**Caenorhabditis elegans Mammalian cell Death Associated Protein related (dap-3)**

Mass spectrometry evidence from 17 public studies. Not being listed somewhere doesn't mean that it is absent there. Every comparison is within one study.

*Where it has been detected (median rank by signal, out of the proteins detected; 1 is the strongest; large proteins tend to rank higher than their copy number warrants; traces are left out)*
  whole animal [rank 1500 of 5000 (3 studies, 1100 to 1600)]
  larva [rank 1300 of 3300 (1 study)]
  gonad [rank 1200 of 2500 (1 study)]
  whole body [rank 1700 of 5100 (4 studies, 1400 to 1900)]
  young adult [rank 1900 of 5200 (2 studies, 1200 to 2700)]
  intestine [rank 1200 of 1800 (1 study)]
  whole organism [rank 2200 of 4500 (5 studies, 1600 to 3100)]
  dauer larva [rank 1900 of 3100 (1 study)]

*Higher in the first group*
  whole daf-2(e1370) mutant Caenorhabditis elegans larvae | L3 larvae (exiting dauer) vs dauer larvae | 2.7-fold (n=3)
  insoluble fraction of lysate from non-synchronized hsp-17 deletion Caenorhabditis elegans heated at 37 °C | added Sip1 vs no added chaperone | 3.1-fold (n=4)

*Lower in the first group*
  soluble fraction of lysate from non-synchronized hsp-17 deletion Caenorhabditis elegans heated at 37 °C | added Hsp17 vs no added chaperone | 1.5-fold (n=4)
  soluble fraction of lysate from non-synchronized hsp-17 deletion Caenorhabditis elegans heated at 37 °C | added Sip1 vs no added chaperone | 1.7-fold (n=4)
  whole adult C. elegans worms | day 5 vs day 1 of adulthood, wild type | 3.2-fold (n=4)
  whole adult C. elegans worms | day 15 vs day 1 of adulthood, wild type | 2.6-fold (n=4)
  whole adult Caenorhabditis elegans worms fed E. coli HT115 | adult day 12 vs adult day 2, both control RNAi | 2.1-fold (n=5)

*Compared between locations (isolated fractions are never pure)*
  Caenorhabditis elegans | gonad vs intestine, single-worm tissue | 3.5-fold higher (n=6)